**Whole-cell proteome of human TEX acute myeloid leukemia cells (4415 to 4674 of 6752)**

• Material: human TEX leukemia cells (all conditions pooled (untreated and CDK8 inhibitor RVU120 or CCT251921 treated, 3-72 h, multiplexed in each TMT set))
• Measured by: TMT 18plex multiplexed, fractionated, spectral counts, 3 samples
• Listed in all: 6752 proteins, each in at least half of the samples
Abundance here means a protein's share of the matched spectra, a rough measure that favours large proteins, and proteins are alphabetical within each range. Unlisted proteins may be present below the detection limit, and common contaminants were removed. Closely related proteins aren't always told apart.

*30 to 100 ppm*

| symbol | accession | description |
| --- | --- | --- |
| ACOT11 | Q8WXI4 | Acyl-coenzyme A thioesterase 11 |
| ADISSP | Q9GZN8 | Adipose-secreted signaling protein |
| ALKBH3 | Q96Q83 | Alpha-ketoglutarate-dependent dioxygenase alkB homolog 3 |
| ANKMY2 | Q8IV38 | Ankyrin repeat and MYND domain-containing protein 2 |
| ANO10 | Q9NW15 | Anoctamin-10 |
| AP4E1 | Q9UPM8 | AP-4 complex subunit epsilon-1 |
| APOBEC3G | Q9HC16 | DNA dC->dU-editing enzyme APOBEC-3G |
| ARFGAP1 | Q8N6T3 | ADP-ribosylation factor GTPase-activating protein 1 |
| ARFGAP3 | Q9NP61 | ADP-ribosylation factor GTPase-activating protein 3 |
| ARFIP2 | P53365 | Arfaptin-2 |
| ASCC1 | Q8N9N2 | Activating signal cointegrator 1 complex subunit 1 |
| ASCC2 | Q9H1I8 | Activating signal cointegrator 1 complex subunit 2 |
| ATG101 | Q9BSB4 | Autophagy-related protein 101 |
| ATOX1 | O00244 | Copper transport protein ATOX1 |
| ATP5F1E/ATP5F1EP2 | P56381 | ATP synthase F(1) complex subunit epsilon, mitochondrial |
| ATP6AP2 | O75787 | Renin receptor |
| AURKA/AURKC | O14965 | Aurora kinase A |
| AZGP1 | P25311 | Zinc-alpha-2-glycoprotein |
| BLOC1S1 | P78537 | Biogenesis of lysosome-related organelles complex 1 subunit 1 |
| BLOC1S2 | Q6QNY1 | Biogenesis of lysosome-related organelles complex 1 subunit 2 |
| BRMS1 | Q9HCU9 | Breast cancer metastasis-suppressor 1 |
| BUD13 | Q9BRD0 | BUD13 homolog |
| C19orf25 | Q9UFG5 | UPF0449 protein C19orf25 |
| C3orf38 | Q5JPI3 | Uncharacterized protein C3orf38 |
| C5orf22 | Q49AR2 | UPF0489 protein C5orf22 |
| C8orf82 | Q6P1X6 | UPF0598 protein C8orf82 |
| CAVIN2 | O95810 | Caveolae-associated protein 2 |
| CCDC90B | Q9GZT6 | Coiled-coil domain-containing protein 90B, mitochondrial |
| CCNB2 | O95067 | G2/mitotic-specific cyclin-B2 |
| CDC34 | P49427 | Ubiquitin-conjugating enzyme E2 R1 |
| CDCA7L | Q96GN5 | Cell division cycle-associated 7-like protein |
| CDCA8 | Q53HL2 | Borealin |
| CENPU | Q71F23 | Centromere protein U |
| CENPV | Q7Z7K6 | Centromere protein V |
| CEP135 | Q66GS9 | Centrosomal protein of 135 kDa |
| CERS2 | Q96G23 | Ceramide synthase 2 |
| CHAC2 | Q8WUX2 | Glutathione-specific gamma-glutamylcyclotransferase 2 |
| CHD7 | Q9P2D1 | Chromodomain-helicase-DNA-binding protein 7 |
| CHSY3/CHSY1 | Q70JA7 | Chondroitin sulfate synthase 3 |
| CHTF8 | P0CG13 | Chromosome transmission fidelity protein 8 homolog |
| CNOT8 | Q9UFF9 | CCR4-NOT transcription complex subunit 8 |
| COMMD4 | Q9H0A8 | COMM domain-containing protein 4 |
| COMMD7 | Q86VX2 | COMM domain-containing protein 7 |
| COX7A2 | P14406 | Cytochrome c oxidase subunit 7A2, mitochondrial |
| COX7C | P15954 | Cytochrome c oxidase subunit 7C, mitochondrial |
| CRAMP1 | Q96RY5 | Protein cramped-like |
| CSF2RB | P32927 | Cytokine receptor common subunit beta |
| CST3 | P01034 | Cystatin-C |
| CTDSPL/CTDSP1 | O15194 | CTD small phosphatase-like protein |
| CTSG | P08311 | Cathepsin G |
| CUTC | Q9NTM9 | Copper homeostasis protein cutC homolog |
| CUX1 | Q13948 | Protein CASP |
| DENND1A | Q8TEH3 | DENN domain-containing protein 1A |
| DHRS7B | Q6IAN0 | Dehydrogenase/reductase SDR family member 7B |
| DLG1/DLG2 | Q12959 | Disks large homolog 1 |
| DNAJC16 | Q9Y2G8 | DnaJ homolog subfamily C member 16 |
| DNASE2 | O00115 | Deoxyribonuclease-2-alpha |
| DOK1 | Q99704 | Docking protein 1 |
| DPP8 | Q6V1X1 | Dipeptidyl peptidase 8 |
| EHBP1 | Q8NDI1 | EH domain-binding protein 1 |
| EIPR1 | Q53HC9 | EARP and GARP complex-interacting protein 1 |
| EMC4 | Q5J8M3 | ER membrane protein complex subunit 4 |
| EMILIN2 | Q9BXX0 | EMILIN-2 |
| ERF | P50548 | ETS domain-containing transcription factor ERF |
| ESS2 | Q96DF8 | Splicing factor ESS-2 homolog |
| EXD2 | Q9NVH0 | Exonuclease 3'-5' domain-containing protein 2 |
| FADD | Q13158 | FAS-associated death domain protein |
| FAIM | Q9NVQ4 | Fas apoptotic inhibitory molecule 1 |
| FAM118B | Q9BPY3 | Protein FAM118B |
| FAR1 | Q8WVX9 | Fatty acyl-CoA reductase 1 |
| FBLL1 | A6NHQ2 | RNA 2'-O-methyltransferase FBLL1 |
| FBXL18 | Q96ME1 | F-box/LRR-repeat protein 18 |
| FBXL19 | Q6PCT2 | F-box/LRR-repeat protein 19 |
| FBXO11 | Q86XK2 | F-box only protein 11 |
| FEM1B | Q9UK73 | Protein fem-1 homolog B |
| FNDC3A | Q9Y2H6 | Fibronectin type-III domain-containing protein 3A |
| FOXP1 | Q9H334 | Forkhead box protein P1 |
| GALNT4 | Q8N4A0 | Polypeptide N-acetylgalactosaminyltransferase 4 |
| GATB | O75879 | Glutamyl-tRNA(Gln) amidotransferase subunit B, mitochondrial |
| GATC | O43716 | Glutamyl-tRNA(Gln) amidotransferase subunit C, mitochondrial |
| GCFC2 | P16383 | Intron Large complex component GCFC2 |
| GEMIN6 | Q8WXD5 | Gem-associated protein 6 |
| GFI1 | Q99684 | Zinc finger protein Gfi-1 |
| GIMAP6 | Q6P9H5 | GTPase IMAP family member 6 |
| GIPC3 | Q8TF64 | PDZ domain-containing protein GIPC3 |
| GMEB2 | Q9UKD1 | Glucocorticoid modulatory element-binding protein 2 |
| GNG7 | O60262 | Guanine nucleotide-binding protein G(I)/G(S)/G(O) subunit gamma-7 |
| GPATCH1 | Q9BRR8 | G patch domain-containing protein 1 |
| GTF2H3 | Q13889 | General transcription factor IIH subunit 3 |
| GTF3A | Q92664 | Transcription factor IIIA |
| GTPBP3 | Q969Y2 | 5-taurinomethyluridine-[tRNA] synthase subunit GTPB3, mitochondrial |
| GXYLT1 | Q4G148 | Glucoside xylosyltransferase 1 |
| HAUS7 | Q99871 | HAUS augmin-like complex subunit 7 |
| HDDC2 | Q7Z4H3 | 5'-deoxynucleotidase HDDC2 |
| HECA | Q9UBI9 | Headcase protein homolog |
| HSF1 | Q00613 | Heat shock factor protein 1 |
| INCENP | Q9NQS7 | Inner centromere protein |
| IRF2 | P14316 | Interferon regulatory factor 2 |
| ITFG2 | Q969R8 | KICSTOR complex protein ITFG2 |
| ITGA8 | P53708 | Integrin alpha-8 |
| ITGB7 | P26010 | Integrin beta-7 |
| JUND | P17535 | Transcription factor JunD |
| KANSL3 | Q9P2N6 | KAT8 regulatory NSL complex subunit 3 |
| KATNAL2 | Q8IYT4 | Katanin p60 ATPase-containing subunit A-like 2 |
| KNOP1 | Q1ED39 | Lysine-rich nucleolar protein 1 |
| KRT87P/KRT86/KRT83 | A6NCN2 | Putative keratin-87 protein |
| L3MBTL2 | Q969R5 | Lethal(3)malignant brain tumor-like protein 2 |
| LARP4 | Q71RC2 | La-related protein 4 |
| LHPP | Q9H008 | Phospholysine phosphohistidine inorganic pyrophosphate phosphatase |
| LLGL1 | Q15334 | Lethal(2) giant larvae protein homolog 1 |
| LRR1 | Q96L50 | Leucine-rich repeat protein 1 |
| LRRC8D | Q7L1W4 | Volume-regulated anion channel subunit LRRC8D |
| LYZ | P61626 | Lysozyme C |
| MALSU1 | Q96EH3 | Mitochondrial assembly of ribosomal large subunit protein 1 |
| MAP2K4 | P45985 | Dual specificity mitogen-activated protein kinase kinase 4 |
| MAPKBP1 | O60336 | Mitogen-activated protein kinase-binding protein 1 |
| MCRS1 | Q96EZ8 | Microspherule protein 1 |
| MED25 | Q71SY5 | Mediator of RNA polymerase II transcription subunit 25 |
| MGAT1 | P26572 | Alpha-1,3-mannosyl-glycoprotein 2-beta-N-acetylglucosaminyltransferase |
| MITD1 | Q8WV92 | MIT domain-containing protein 1 |
| MLLT10/MLLT6 | P55197 | Protein AF-10 |
| MMS22L | Q6ZRQ5 | Protein MMS22-like |
| MRPL35 | Q9NZE8 | Large ribosomal subunit protein bL35m |
| MRPL53 | Q96EL3 | Large ribosomal subunit protein mL53 |
| MRPL57 | Q9BQC6 | Large ribosomal subunit protein mL63 |
| MRPS12 | O15235 | Small ribosomal subunit protein uS12m |
| MRPS17 | Q9Y2R5 | Small ribosomal subunit protein uS17m |
| MTFP1 | Q9UDX5 | Mitochondrial fission process protein 1 |
| MTSS1 | O43312 | Protein MTSS 1 |
| MVB12A | Q96EY5 | Multivesicular body subunit 12A |
| MYB | P10242 | Transcriptional activator Myb |
| NAT14 | Q8WUY8 | Probable N-acetyltransferase 14 |
| NCKIPSD | Q9NZQ3 | NCK-interacting protein with SH3 domain |
| NCOA2 | Q15596 | Nuclear receptor coactivator 2 |
| NDUFA5 | Q16718 | NADH dehydrogenase [ubiquinone] 1 alpha subcomplex subunit 5 |
| NFE2 | Q16621 | Transcription factor NF-E2 45 kDa subunit |
| NFIC | P08651 | Nuclear factor 1 C-type |
| NIBAN2 | Q96TA1 | Protein Niban 2 |
| NOP53 | Q9NZM5 | Ribosome biogenesis protein NOP53 |
| NPM3 | O75607 | Nucleoplasmin-3 |
| NT5DC3 | Q86UY8 | 5'-nucleotidase domain-containing protein 3 |
| NUDT16L1 | Q9BRJ7 | Tudor-interacting repair regulator protein |
| NUP42 | O15504 | Nucleoporin NUP42 |
| NXT1 | Q9UKK6 | NTF2-related export protein 1 |
| ODF2 | Q5BJF6 | Outer dense fiber protein 2 |
| ODR4 | Q5SWX8 | Protein odr-4 homolog |
| OGFOD2 | Q6N063 | 2-oxoglutarate and iron-dependent oxygenase domain-containing protein 2 |
| OTUD4 | Q01804 | OTU domain-containing protein 4 |
| OXNAD1 | Q96HP4 | Oxidoreductase NAD-binding domain-containing protein 1 |
| PAPOLG | Q9BWT3 | Poly(A) polymerase gamma |
| PAXIP1 | Q6ZW49 | PAX-interacting protein 1 |
| PCBD2 | Q9H0N5 | Pterin-4-alpha-carbinolamine dehydratase 2 |
| PDCD2 | Q16342 | Programmed cell death protein 2 |
| PDCL3 | Q9H2J4 | Phosducin-like protein 3 |
| PGGT1B | P53609 | Geranylgeranyl transferase type-1 subunit beta |
| PHYKPL | Q8IUZ5 | 5-phosphohydroxy-L-lysine phospho-lyase |
| PITPNM1 | O00562 | Membrane-associated phosphatidylinositol transfer protein 1 |
| PLEKHG3 | A1L390 | Pleckstrin homology domain-containing family G member 3 |
| PLXNC1 | O60486 | Plexin-C1 |
| POGK | Q9P215 | Pogo transposable element with KRAB domain |
| POLR1D | P0DPB6 | DNA-directed RNA polymerases I and III subunit RPAC2 |
| POLR1F | Q3B726 | DNA-directed RNA polymerase I subunit RPA43 |
| POLR3F | Q9H1D9 | DNA-directed RNA polymerase III subunit RPC6 |
| PPP1R14B | Q96C90 | Protein phosphatase 1 regulatory subunit 14B |
| PTAR1 | Q7Z6K3 | Protein prenyltransferase alpha subunit repeat-containing protein 1 |
| PTPN18 | Q99952 | Tyrosine-protein phosphatase non-receptor type 18 |
| PURB | Q96QR8 | Transcriptional regulator protein Pur-beta |
| RAB24 | Q969Q5 | Ras-related protein Rab-24 |
| RACGAP1 | Q9H0H5 | Rac GTPase-activating protein 1 |
| RAD17 | O75943 | Cell cycle checkpoint protein RAD17 |
| RAD51 | Q06609 | DNA repair protein RAD51 homolog 1 |
| RANBP9 | Q96S59 | Ran-binding protein 9 |
| RBM42 | Q9BTD8 | RNA-binding protein 42 |
| RBMX2 | Q9Y388 | RNA-binding motif protein, X-linked 2 |
| RELCH | Q9P260 | RAB11-binding protein RELCH |
| RER1 | O15258 | Protein RER1 |
| RETREG3 | Q86VR2 | Reticulophagy regulator 3 |
| RFX7 | Q2KHR2 | DNA-binding protein RFX7 |
| RFXANK | O14593 | DNA-binding protein RFXANK |
| RNF126 | Q9BV68 | E3 ubiquitin-protein ligase RNF126 |
| RNF170 | Q96K19 | E3 ubiquitin-protein ligase RNF170 |
| RPAP2 | Q8IXW5 | Putative RNA polymerase II subunit B1 CTD phosphatase RPAP2 |
| RPL37 | P61927 | Large ribosomal subunit protein eL37 |
| RPRD1A | Q96P16 | Regulation of nuclear pre-mRNA domain-containing protein 1A |
| RPS26/RPS26P11 | P62854 | Small ribosomal subunit protein eS26 |
| RSRC1 | Q96IZ7 | Serine/Arginine-related protein 53 |
| RTCA | O00442 | RNA 3'-terminal phosphate cyclase |
| SCO1 | O75880 | Protein SCO1 homolog, mitochondrial |
| SDHC | Q99643 | Succinate dehydrogenase cytochrome b560 subunit, mitochondrial |
| SENP1 | Q9P0U3 | Sentrin-specific protease 1 |
| SESN3/SESN1 | P58005 | Sestrin-3 |
| SFXN4 | Q6P4A7 | Sideroflexin-4 |
| SIRPB1/SIRPA | O00241 | Signal-regulatory protein beta-1 |
| SLC12A9 | Q9BXP2 | Solute carrier family 12 member 9 |
| SLC1A4 | P43007 | Neutral amino acid transporter A |
| SLC27A1 | Q6PCB7 | Long-chain fatty acid transport protein 1 |
| SLC2A5 | P22732 | Solute carrier family 2, facilitated glucose transporter member 5 |
| SLC33A1 | O00400 | Acetyl-coenzyme A transporter 1 |
| SLU7 | O95391 | Pre-mRNA-splicing factor SLU7 |
| SNF8 | Q96H20 | Vacuolar-sorting protein SNF8 |
| SNX8 | Q9Y5X2 | Sorting nexin-8 |
| SOAT1 | P35610 | Sterol O-acyltransferase 1 |
| SP3 | Q02447 | Transcription factor Sp3 |
| SPI1 | P17947 | Transcription factor PU.1 |
| SSR3 | Q9UNL2 | Translocon-associated protein subunit gamma |
| ST3GAL4 | Q11206 | CMP-N-acetylneuraminate-beta-galactosamide-alpha-2,3-sialyltransferase 4 |
| STAT5B | P51692 | Signal transducer and activator of transcription 5B |
| STEEP1 | Q9H5V9 | STING ER exit protein |
| SYNJ2 | O15056 | Synaptojanin-2 |
| TADA2B | Q86TJ2 | Transcriptional adapter 2-beta |
| TARBP2 | Q15633 | RISC-loading complex subunit TARBP2 |
| TBC1D1 | Q86TI0 | TBC1 domain family member 1 |
| TCIRG1 | Q13488 | V-type proton ATPase 116 kDa subunit a 3 |
| TCP11L1 | Q9NUJ3 | T-complex protein 11-like protein 1 |
| THTPA | Q9BU02 | Thiamine-triphosphatase |
| TIMM10B | Q9Y5J6 | Mitochondrial import inner membrane translocase subunit Tim10 B |
| TIMM29 | Q9BSF4 | Mitochondrial import inner membrane translocase subunit Tim29 |
| TIMM8B | Q9Y5J9 | Mitochondrial import inner membrane translocase subunit Tim8 B |
| TIMM9 | Q9Y5J7 | Mitochondrial import inner membrane translocase subunit Tim9 |
| TMED7 | Q9Y3B3 | Transmembrane emp24 domain-containing protein 7 |
| TMEM106B | Q9NUM4 | Transmembrane protein 106B |
| TMSB10 | P63313 | Thymosin beta-10 |
| TNRC6B | Q9UPQ9 | Trinucleotide repeat-containing gene 6B protein |
| TP53I3 | Q53FA7 | Quinone oxidoreductase PIG3 |
| TPM2 | P07951 | Tropomyosin beta chain |
| TRAF6 | Q9Y4K3 | TNF receptor-associated factor 6 |
| TRAPPC10 | P48553 | Trafficking protein particle complex subunit 10 |
| TRIM27/TRIM39 | P14373 | Zinc finger protein RFP |
| TRIT1 | Q9H3H1 | tRNA dimethylallyltransferase |
| TRNAU1AP | Q9NX07 | tRNA selenocysteine 1-associated protein 1 |
| TRUB1 | Q8WWH5 | Pseudouridylate synthase TRUB1 |
| TSEN34 | Q9BSV6 | tRNA-splicing endonuclease subunit Sen34 |
| TUBA4A | P68366 | Tubulin alpha-4A chain |
| TWNK | Q96RR1 | Twinkle mtDNA helicase |
| TXN2 | Q99757 | Thioredoxin, mitochondrial |
| TYW1B/TYW1 | Q6NUM6 | S-adenosyl-L-methionine-dependent tRNA 4-demethylwyosine synthase TYW1B |
| TYW3 | Q6IPR3 | tRNA wybutosine-synthesizing protein 3 homolog |
| UBXN4 | Q92575 | UBX domain-containing protein 4 |
| UBXN6 | Q9BZV1 | UBX domain-containing protein 6 |
| UFM1 | P61960 | Ubiquitin-fold modifier 1 |
| UFSP2 | Q9NUQ7 | Ufm1-specific protease 2 |
| USF1 | P22415 | Upstream stimulatory factor 1 |
| UXT | Q9UBK9 | Protein UXT |
| VAV2 | P52735 | Guanine nucleotide exchange factor VAV2 |
| VPS37A | Q8NEZ2 | Vacuolar protein sorting-associated protein 37A |
| WDR41 | Q9HAD4 | WD repeat-containing protein 41 |
| WDR73 | Q6P4I2 | Integrator complex assembly factor WDR73 |
| WTIP/AJUBA/LIMD1 | A6NIX2 | Wilms tumor protein 1-interacting protein |
| XPNPEP3 | Q9NQH7 | Xaa-Pro aminopeptidase 3 |
| YEATS2 | Q9ULM3 | YEATS domain-containing protein 2 |
| ZBTB11 | O95625 | Zinc finger and BTB domain-containing protein 11 |
| ZC4H2 | Q9NQZ6 | Zinc finger C4H2 domain-containing protein |
| ZCCHC9 | Q8N567 | Zinc finger CCHC domain-containing protein 9 |
| ZDHHC5 | Q9C0B5 | Palmitoyltransferase ZDHHC5 |
| ZGPAT | Q8N5A5 | Zinc finger CCCH-type with G patch domain-containing protein |
| ZMYND11 | Q15326 | Zinc finger MYND domain-containing protein 11 |
| ZNF106 | Q9H2Y7 | Zinc finger protein 106 |
| ZNF451 | Q9Y4E5 | E3 SUMO-protein ligase ZNF451 |
| ZNF668 | Q96K58 | Zinc finger protein 668 |
| ZNF672 | Q499Z4 | Zinc finger protein 672 |